**CYtoKinesis defect (cyk-1), Caenorhabditis elegans**

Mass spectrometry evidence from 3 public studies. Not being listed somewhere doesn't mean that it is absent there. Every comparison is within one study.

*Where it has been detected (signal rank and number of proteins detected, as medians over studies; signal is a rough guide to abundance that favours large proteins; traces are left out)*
  young adult  #2900 of 5400 (1 study)
  whole animal  #3800 of 6000 (1 study)

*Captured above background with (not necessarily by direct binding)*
  antiserum co-immunoprecipitations from lysate of mixed-stage Caenorhabditis elegans worms | Sip1 pull-down vs pre-immune serum control, at 20 °C | 2.8x (n=3)